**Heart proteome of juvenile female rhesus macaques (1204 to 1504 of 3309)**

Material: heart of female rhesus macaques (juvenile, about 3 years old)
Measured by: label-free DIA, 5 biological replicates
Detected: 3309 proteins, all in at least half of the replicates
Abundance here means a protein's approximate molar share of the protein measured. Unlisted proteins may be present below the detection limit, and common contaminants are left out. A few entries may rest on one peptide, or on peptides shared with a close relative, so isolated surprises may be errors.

A0A1D5QW22: 23 ppm
MRPS11 (Small ribosomal subunit protein uS11m) [F7GG48]: 23 ppm
EGK_15643 (Phosphopentomutase) [G7MSQ8]: 23 ppm
NUDT3 (Small ribosomal subunit protein eS10) [F6TQP3]: 23 ppm
F6W0F3 (Large ribosomal subunit protein eL34): 23 ppm
A0A1D5RBE4: 23 ppm
EGK_02625 (Mitochondrial antiviral-signaling protein) [G7N2V5]: 23 ppm
PODXL (Podocalyxin) [F7HPD4]: 23 ppm
FBLL1 (Fibrillarin like 1) [F7ED78]: 23 ppm
MRPS27 (Small ribosomal subunit protein mS27) [A0A1D5R0Z4]: 23 ppm
MRPS18A (Large ribosomal subunit protein mL66) [H9FWJ2]: 23 ppm
CCT4 (T-complex protein 1 subunit delta) [A0A1D5R5Z4]: 23 ppm
A0A1D5Q547: 23 ppm
A0A1D5Q602: 23 ppm
A0A1D5QFC8: 23 ppm
PITHD1 (PITH domain-containing protein 1) [F7CKL5]: 23 ppm
PSMB5 (Proteasome subunit beta) [G7MX33]: 23 ppm
RHOA (Ras homolog family member A) [G7MIM5]: 23 ppm
HSPA4 (Heat shock 70 kDa protein 4) [A0A1D5QUV8]: 23 ppm
MSRB3 (Peptide-methionine (R)-S-oxide reductase) [H9FSD0]: 23 ppm
ACTA2 (Actin, cytoplasmic 1) [F7HJJ8]: 23 ppm
NDUFAF4 (NADH dehydrogenase [ubiquinone] 1 alpha subcomplex assembly factor 4) [F6ZAR5]: 23 ppm
F7HSN0: 23 ppm
CTNNB1 (Catenin beta-1) [F7GNE4]: 23 ppm
CEP131 (Centrosomal protein 131) [A0A1D5QW03]: 23 ppm
TBC1D9B (TBC1 domain family member 9B) [F6VDB3]: 23 ppm
F6UVF4: 23 ppm
A0A1D5RCT4: 23 ppm
A0A1D5RL54: 23 ppm
NDUFA1 (NADH dehydrogenase [ubiquinone] 1 alpha subcomplex subunit 1) [F6TJA3]: 23 ppm
AFM (Afamin) [F7HAH7]: 23 ppm
A0A1D5QV07: 23 ppm
A0A1D5QNX0 (Small ribosomal subunit protein eS17): 22 ppm
RPLP2 (Large ribosomal subunit protein P2) [F7BM66]: 22 ppm
NUBP1 (Cytosolic Fe-S cluster assembly factor NUBP1) [F7BT11]: 22 ppm
UCHL1 (Ubiquitin carboxyl-terminal hydrolase) [A0A1D5RBB0]: 22 ppm
PFDN5 (Prefoldin subunit 5) [F7HTC8]: 22 ppm
A0A1D5QNQ0: 22 ppm
STK39 (non-specific serine/threonine protein kinase) [A0A1D5QYW9]: 22 ppm
PTGES3 (Prostaglandin E synthase 3) [A0A1D5Q915]: 22 ppm
RPL30 (Large ribosomal subunit protein eL30) [F7GQT7]: 22 ppm
CRYM (Ketimine reductase mu-crystallin) [F7DC75]: 22 ppm
A0A1D5R2G8: 22 ppm
LMNB1 (Lamin B1) [F6Q273]: 22 ppm
PSMD6 (26S proteasome non-ATPase regulatory subunit 6) [F7GFM2]: 22 ppm
GLRX3 (Glutaredoxin-3) [F7HH37]: 22 ppm
F7GRK4: 22 ppm, seen in 4 of 5
EIF5A (Eukaryotic translation initiation factor 5A) [A0A1D5Q0G5]: 22 ppm
F13A1 (Coagulation factor XIII A chain) [F7D3L5]: 22 ppm
BOLA1 (BolA-like protein 1) [F7FGU2]: 22 ppm
ELAVL1 (ELAV-like protein) [F7HS28]: 22 ppm
GMPR (GMP reductase) [G7MQS5]: 22 ppm
NECAP1 (Adaptin ear-binding coat-associated protein 1) [F7DZS2]: 22 ppm
HNRNPM (Heterogeneous nuclear ribonucleoprotein M) [F6ZI22]: 22 ppm
PARS2 (Probable proline--tRNA ligase, mitochondrial) [F6YZE4]: 22 ppm
USP14 (Ubiquitin carboxyl-terminal hydrolase) [A0A1D5QG07]: 22 ppm
CTBP2 (C-terminal-binding protein 2) [F7ERU1]: 22 ppm
A0A1D5QEH5: 22 ppm
F6PUT7: 22 ppm
NAPRT (Nicotinate phosphoribosyltransferase) [F7GRT0]: 22 ppm
F7C5U8: 22 ppm
CMC2 (COX assembly mitochondrial protein) [G7NR49]: 22 ppm
RPL38 (Large ribosomal subunit protein eL38) [G7NGL5]: 22 ppm
CLU (Clusterin) [F6S885]: 22 ppm
DDX3X (RNA helicase) [A0A1D5Q3M4]: 22 ppm
FAHD1 (Oxaloacetate tautomerase FAHD1, mitochondrial) [H9ESY3]: 22 ppm
ATP6V1E1 (ATPase H+ transporting V1 subunit E1) [A0A1D5Q5L0]: 22 ppm
A0A1D5R6H8: 22 ppm
SFXN1 (Sidoreflexin) [F7DBC0]: 22 ppm
ANXA7 (Annexin) [F6SLV6]: 22 ppm
EIF2S1 (Eukaryotic translation initiation factor 2 subunit 1) [F7EFD7]: 22 ppm
CAND1 (Cullin associated and neddylation dissociated 1) [H9EMN0]: 22 ppm
PPP2R2A (Serine/threonine-protein phosphatase 2A 55 kDa regulatory subunit B) [A0A1D5Q7K8]: 21 ppm
XIRP2 (Xin actin binding repeat containing 2) [F6ZJF6]: 21 ppm
FASTKD2 (FAST kinase domains 2) [F7F3Y0]: 21 ppm, seen in 4 of 5
CYB5A (Cytochrome b5) [A0A1D5Q2B7]: 21 ppm
A0A1D5QKQ0: 21 ppm
A0A1D5Q0S1: 21 ppm
GCDH (Glutaryl-CoA dehydrogenase, mitochondrial) [F7F1J7]: 21 ppm
MRPL18 (Large ribosomal subunit protein uL18m) [F7DDE3]: 21 ppm
A0A1D5QFQ1: 21 ppm
ELOC (Elongin-C) [G7MZK3]: 21 ppm
F7H4T4: 21 ppm
EGK_02619 (Heat shock protein family A (Hsp70) member 12B) [G7N2U9]: 21 ppm
F7HAK4: 21 ppm
EGK_18009 (Protein arginine N-methyltransferase 5) [G7MX29]: 21 ppm
LNPEP (Leucyl-cystinyl aminopeptidase) [F7A1I2]: 21 ppm
PPP1R14C (Protein phosphatase 1 regulatory subunit 14) [F7H817]: 21 ppm
DHX9 (ATP-dependent RNA helicase A) [F6W5Y4]: 21 ppm
MAT2A (S-adenosylmethionine synthase) [H9FUH5]: 21 ppm
A0A1D5R118: 21 ppm, seen in 4 of 5
XRCC6 (X-ray repair cross-complementing protein 6) [H9ET71]: 21 ppm
UBA3 (NEDD8-activating enzyme E1 catalytic subunit) [H9YUH8]: 21 ppm
A0A1D5R5H2: 21 ppm
MRPL37 (Large ribosomal subunit protein mL37) [F7H0G3]: 21 ppm
FN1 (Fibronectin) [F7FHW4]: 21 ppm
F7EAG7: 21 ppm, seen in 4 of 5
A0A1D5Q622: 21 ppm
LOC702125 (AAA+ ATPase domain-containing protein) [F7G6G0]: 21 ppm
A0A1D5RB13: 21 ppm
NFRKB (Nuclear factor related to kappa-B-binding protein) [F6TH14]: 21 ppm
A0A1D5Q732: 21 ppm
A0A1D5Q477: 21 ppm
F7FFN3: 21 ppm
TMEM143 (Transmembrane protein 143) [A0A1D5R9V3]: 21 ppm
EGK_03985 (Transmembrane protein 43) [G7N7S8]: 21 ppm
CHP1 (Calcineurin like EF-hand protein 1) [A0A1D5R6I4]: 21 ppm
CST3 (Cystatin-C) [O19092]: 21 ppm
PITRM1 (Presequence protease, mitochondrial) [F7A1F3]: 21 ppm
RYR1 (Ryanodine receptor 1) [F7HB93]: 20 ppm
KRAS (small monomeric GTPase) [F6SG80]: 20 ppm
CLPB (Mitochondrial disaggregase) [F7A045]: 20 ppm
KHDRBS1 (KH domain-containing, RNA-binding, signal transduction-associated protein 1) [H9EMX6]: 20 ppm
TSFM (Elongation factor Ts, mitochondrial) [F7HSY3]: 20 ppm
CFH (Complement factor H) [H9H3P6]: 20 ppm
F6RY62: 20 ppm
A0A1D5QQW6: 20 ppm
AP2M1 (AP-2 complex subunit mu) [A0A1D5QBS6]: 20 ppm
HNRNPH3 (Heterogeneous nuclear ribonucleoprotein H3 isoform a) [F6Y030]: 20 ppm
HBQ1 (Hemoglobin subunit theta 1) [A0A140TAV0]: 20 ppm
EGK_08848 (EF-hand domain-containing protein) [G7NJ65]: 20 ppm
EPB41L3 (Erythrocyte membrane protein band 4.1 like 3) [A0A1D5Q5C5]: 20 ppm
DCXR (L-xylulose reductase) [H9EWZ4]: 20 ppm
EGK_07760 (Frataxin, mitochondrial) [G7NGA0]: 20 ppm
DNAJC19 (Mitochondrial import inner membrane translocase subunit TIM14) [F7H8X3]: 20 ppm
MAST4 (non-specific serine/threonine protein kinase) [A0A1D5R156]: 20 ppm
WDR13 (WD repeat-containing protein 13) [F6S8M5]: 20 ppm, seen in 4 of 5
A0A1Z2TI05 (Immunglobulin light chain variable region): 20 ppm
APOD (Apolipoprotein D) [F7FST1]: 20 ppm
MTHFD1 (C-1-tetrahydrofolate synthase, cytoplasmic) [A0A1D5QF17]: 20 ppm
EPRS1 (Glutamyl-prolyl-tRNA synthetase 1) [F7E161]: 20 ppm
EGK_03995 (Rabenosyn, RAB effector) [G7N7T7]: 20 ppm, seen in 4 of 5
MRPL53 (Large ribosomal subunit protein mL53) [G7NAE4]: 20 ppm
F7G5W7: 20 ppm
A0A1D5RD96: 20 ppm
RAB18 (Ras-related protein Rab-18) [A0A1D5QMG4]: 20 ppm
MRPL39 (Large ribosomal subunit protein mL39) [F6WBD3]: 20 ppm
CEND1 (Cell cycle exit and neuronal differentiation protein 1) [F6QDS4]: 20 ppm
H9H423: 20 ppm
MRPL28 (Large ribosomal subunit protein bL28m) [F6Y8S5]: 20 ppm
EGK_06529 (Tripeptidyl-peptidase 1) [G7NE04]: 19 ppm
EGK_10268 (Tropomyosin alpha-4 chain) [G7NMN7]: 19 ppm
H9FSM7: 19 ppm
F7GJF0: 19 ppm
GCN1 (60S acidic ribosomal protein P0) [F7HRN7]: 19 ppm
EGK_16447 (Complement component C7) [G7MV54]: 19 ppm
HNRNPH1 (Heteroous nuclear ribonucleoprotein H1) [F7G3R3]: 19 ppm
FNDC3A (Fibronectin type-III domain-containing protein 3A) [F6X0Z5]: 19 ppm
MECR (Enoyl-[acyl-carrier-protein] reductase, mitochondrial) [F6RDJ9]: 19 ppm
C10orf116 (Adipose specific 2) [H9Z3L2]: 19 ppm
A0A1D5Q502: 19 ppm, seen in 4 of 5
PDCD5 (Programmed cell death protein 5) [F6S8R2]: 19 ppm
HSPE1 (10 kDa heat shock protein, mitochondrial) [H9FAV3]: 19 ppm
NFU1 (NFU1 iron-sulfur cluster scaffold homolog, mitochondrial) [G7NA86]: 19 ppm
EGK_00602 (Cytosolic 5'-nucleotidase 1A) [G7MG95]: 19 ppm
A0A0H4LVA9 (Immunglobulin light chain variable region): 19 ppm
F6ZHY1: 19 ppm
F6SAK8: 19 ppm
RPS11 (Small ribosomal subunit protein uS17) [F6T7U9]: 19 ppm
F7DWN8 (Isochorismatase domain containing 2): 19 ppm
F6VQQ5: 19 ppm
F7FRI0: 19 ppm
SBDS (Ribosome maturation protein SBDS) [G7MP28]: 19 ppm
MCTS1 (Malignant T-cell-amplified sequence) [A0A1D5QIT9]: 19 ppm
U2SURP (U2 snRNP associated SURP domain containing) [A0A1D5Q595]: 19 ppm
A0A1D5RC72: 19 ppm
MBL1 (Mannose-binding protein C) [F7H263]: 19 ppm
A0A1D5R2D6: 19 ppm
FGF12 (Fibroblast growth factor) [G7MK95]: 19 ppm, seen in 4 of 5
MRPL15 (Large ribosomal subunit protein uL15m) [G7MZC9]: 19 ppm
ACTN4 (Actinin alpha 4) [A0A1D5QZ63]: 19 ppm
LOC706480 (Nucleosome assembly protein 1-like 1) [A0A1D5Q8B6]: 19 ppm
A0A1D5R9A4: 19 ppm
PGK2 (Phosphoglycerate kinase) [F7H0D2]: 19 ppm
ST13 (ST13 Hsp70 interacting protein) [F6T7N7]: 19 ppm
NDUFA3 (NADH dehydrogenase [ubiquinone] 1 alpha subcomplex subunit 3) [I2CU29]: 19 ppm
EGK_07132 (39S ribosomal protein L41, mitochondrial) [G7NET1]: 19 ppm
F6T0E0: 19 ppm
EHD1 (EH domain-containing protein 1) [F6XYM2]: 19 ppm
MLF1 (Myeloid leukemia factor 1) [F7C6Z3]: 19 ppm
EGK_14006 (Armadillo repeat-containing protein 10) [G7MM19]: 19 ppm
ARPC1A (Actin-related protein 2/3 complex subunit) [H9FNS7]: 19 ppm
HPRT1 (Hypoxanthine phosphoribosyltransferase) [H9EQK3]: 19 ppm
CP (Ceruloplasmin) [F7GFB4]: 19 ppm
EGK_07498 (Endoplasmic reticulum resident protein 44) [G7NEX7]: 19 ppm
CACYBP (Calcyclin-binding protein) [F7FP94]: 19 ppm
A0A1D5QUD4: 19 ppm
NCLN (Nicalin) [H9EQB1]: 19 ppm
NAE1 (NEDD8-activating enzyme E1 regulatory subunit) [F6RFF8]: 19 ppm
PEX10 (Peroxisome biogenesis factor 10) [A0A1D5R1A0]: 18 ppm, seen in 4 of 5
CLUH (Clustered mitochondria protein homolog) [A0A1D5QEG3]: 18 ppm
CAND2 (Cullin-associated NEDD8-dissociated protein 2 isoform 1) [I0FQ56]: 18 ppm
RGN (Regucalcin) [F7CQV0]: 18 ppm
A0A1D5R4W6: 18 ppm
EGK_15727 (DUF4585 domain-containing protein) [G7MSX9]: 18 ppm
NAGK (N-acetyl-D-glucosamine kinase) [F6WHT9]: 18 ppm
EPHX2 (Bifunctional epoxide hydrolase 2) [H9FR42]: 18 ppm
F7ESV5: 18 ppm
A0A1D5R907: 18 ppm
F6Y2P2: 18 ppm
G7NA88: 18 ppm
F7DV12: 18 ppm
EGK_17792 (SCAN box domain-containing protein) [F6PPW5]: 18 ppm
A0A1D5R6X7: 18 ppm
F7GF27: 18 ppm
G7MI49: 18 ppm
FECH (Ferrochelatase) [A0A1D5R8B8]: 18 ppm
EGK_06790 (DUF1907 domain-containing protein) [G7NBH9]: 18 ppm
PCYOX1 (Prenylcysteine oxidase 1) [F7HQU2]: 18 ppm
TMEM223 (Transmembrane protein 223) [F7DRM7]: 18 ppm
EGK_18461 (D-glutamate cyclase, mitochondrial) [G7MZ00]: 18 ppm, seen in 4 of 5
POLR2M (Myocardial zonula adherens protein) [F7GTM4]: 18 ppm
SFPQ (Splicing factor proline and glutamine rich) [F6SSM0]: 18 ppm
ARHGAP25 (Rho GTPase activating protein 25) [F6TKS0]: 18 ppm
CLYBL (Citramalyl-CoA lyase, mitochondrial) [F7ETT5]: 18 ppm
STX7 (Syntaxin-7) [F7ATP9]: 18 ppm
SMYD2 (N-lysine methyltransferase SMYD2) [H9FXD6]: 18 ppm
APEH (Acylamino-acid-releasing enzyme) [F7G744]: 18 ppm
LMOD2 (Leiomodin-2) [F7BU89]: 18 ppm
ARPC5 (Actin-related protein 2/3 complex subunit 5) [H9ETU5]: 18 ppm
A0A1D5RI93 (Ubiquinol-cytochrome c reductase core protein 2): 18 ppm, seen in 4 of 5
NPM1 (Nucleophosmin) [F7AWI0]: 18 ppm
PTCD3 (Small ribosomal subunit protein mS39) [F7AG04]: 18 ppm
F6SI61: 18 ppm
SNRPD3 (Small nuclear ribonucleoprotein Sm D3) [F6X983]: 18 ppm
A0A1D5QUH6: 18 ppm
FLOT1 (Flotillin) [G7MRG3]: 18 ppm
FITM2 (Fat storage-inducing transmembrane protein 2) [F7HI34]: 18 ppm
EGK_05658 (LIM and senescent cell antigen-like-containing domain protein) [F7HRP5]: 18 ppm
A0A1D5Q490: 18 ppm
EGK_02392 (Junctophilin-2) [G7N4S9]: 18 ppm
KIF5B (Kinesin-like protein) [F6TKP6]: 18 ppm
CHMP2A (Charged multivesicular body protein 2A) [F7HNZ9]: 18 ppm
FUBP1 (Far upstream element-binding protein 1) [A0A1D5QJC0]: 17 ppm
DARS2 (Aspartate--tRNA ligase, mitochondrial) [F6UXG7]: 17 ppm
F6U8Z4: 17 ppm
APCS (Pentraxin family member) [F7H1V9]: 17 ppm
HEBP2 (Heme-binding protein 2) [F7H872]: 17 ppm
A0A1D5QAK7: 17 ppm
LAMTOR3 (Ragulator complex protein LAMTOR3) [G7MTI2]: 17 ppm
A0A1D5Q6Z7: 17 ppm
EGK_20684 (Histone H3) [G7NS77]: 17 ppm
MAT2B (Methionine adenosyltransferase 2 subunit beta) [F6RZ93]: 17 ppm
SERPING1 (Plasma protease C1 inhibitor) [F7F4G6]: 17 ppm
LYRM4 (LYR motif-containing protein 4 isoform 1) [H9FMX8]: 17 ppm
PSMD8 (26S proteasome non-ATPase regulatory subunit 8) [H9F7V1]: 17 ppm
PTGIS (Prostacyclin synthase) [F7F0C0]: 17 ppm
A0A1I7Q478: 17 ppm, seen in 4 of 5
LSM7 (U6 snRNA-associated Sm-like protein LSm7) [F6YRH7]: 17 ppm
A0A1D5QST3: 17 ppm
ADD3 (Gamma-adducin isoform a) [G7N141]: 17 ppm, seen in 4 of 5
ABCB7 (Iron-sulfur clusters transporter ABCB7, mitochondrial) [F6RUB1]: 17 ppm
CCT5 (T-complex protein 1 subunit epsilon) [A0A1D5Q8I4]: 17 ppm
ABCA8 (ATP binding cassette subfamily A member 8) [A0A1D5QKQ4]: 17 ppm
EGK_19765 (small monomeric GTPase) [G7N293]: 17 ppm
A0A1D5R6T2: 17 ppm
DHRS7 (Dehydrogenase/reductase 7) [F7GX15]: 17 ppm
SEPTIN9 (Septin 9) [G7NGZ3]: 17 ppm
RALB (small monomeric GTPase) [A0A1D5R129]: 17 ppm
DNAJA4 (DnaJ heat shock protein family (Hsp40) member A4) [F7DDU9]: 17 ppm
MSI1 (RNA-binding protein Musashi homolog 1) [F6TJ17]: 17 ppm, seen in 4 of 5
F6Z678: 17 ppm
BTF3L4 (Transcription factor BTF3) [G7MH02]: 17 ppm
SRSF7 (Serine and arginine rich splicing factor 7) [F7GQT0]: 17 ppm
FSCN1 (Fascin) [F7EX32]: 17 ppm
F6T360: 17 ppm
EGK_09938 (Endophilin-A2) [G7NLX0]: 17 ppm
MRPL4 (Large ribosomal subunit protein uL4m) [F7D9R7]: 17 ppm
ARPC2 (Arp2/3 complex 34 kDa subunit) [A0A1D5RJ31]: 17 ppm
EGK_19505 (SH3 domain-containing protein) [G7N1Q1]: 17 ppm
LOC711174 (Large ribosomal subunit protein eL21) [F7ABL3]: 17 ppm
ABCA6 (ATP binding cassette subfamily A member 6) [F6Y772]: 17 ppm, seen in 4 of 5
A0A1D5R3Z1: 17 ppm
HNRNPUL2 (Heterogeneous nuclear ribonucleoprotein U-like protein 2) [H9YV99]: 17 ppm
MRPL50 (Large ribosomal subunit protein mL50) [F7HT84]: 17 ppm
PPP1R13L (Protein phosphatase 1 regulatory subunit 13 like) [F6YS07]: 17 ppm
TMEM126B (Transmembrane protein 126B) [F6WC76]: 17 ppm
ABCG2 (Broad substrate specificity ATP-binding cassette transporter ABCG2) [I2CY94]: 17 ppm, seen in 3 of 5
A0A1D5Q473: 17 ppm
TMEM160 (Transmembrane protein 160) [F7FWB6]: 16 ppm
GARS1 (Glycine--tRNA ligase) [H9FSS9]: 16 ppm
QARS1 (Glutamine--tRNA ligase) [A0A1D5QUA8]: 16 ppm
PPP1CA (Serine/threonine-protein phosphatase) [F7GWK7]: 16 ppm
UBE2Z (Ubiquitin-conjugating enzyme E2 Z) [H9F923]: 16 ppm
CAPG (Macrophage-capping protein) [G7NAI4]: 16 ppm
F7EU16: 16 ppm
AKAP1 (A-kinase anchor protein 1, mitochondrial) [F7E7Y4]: 16 ppm
PALM (Paralemmin-1) [A0A1D5Q535]: 16 ppm
EGK_08755 (Cytochrome c oxidase assembly factor 3) [G7NIN2]: 16 ppm
MRPL1 (Large ribosomal subunit protein uL1m) [F6UB30]: 16 ppm
Mamu-DRA1 (MHC class II antigen) [B3KYU0]: 16 ppm
F7GJL7: 16 ppm
HARS2 (histidine--tRNA ligase) [G7MUZ3]: 16 ppm
A0A1D5QGP4: 16 ppm, seen in 4 of 5
CHST9 (Carbohydrate sulfotransferase) [F7HNA0]: 16 ppm
MAP2K2 (Dual specificity mitogen-activated protein kinase kinase 2) [F7BMT0]: 16 ppm
MRPS24 (Upregulator of cell proliferation) [A0A1D5QPE4]: 16 ppm
MYL7 (Myosin light chain 7) [A0A1D5QZ41]: 16 ppm
NEK7 (NEK6-subfamily protein kinase) [A0A1D5QLT8]: 16 ppm
A8CZ27 (Coagulation factor IX): 16 ppm
EGK_13538 (Uncharacterized protein) [G7MNV4]: 16 ppm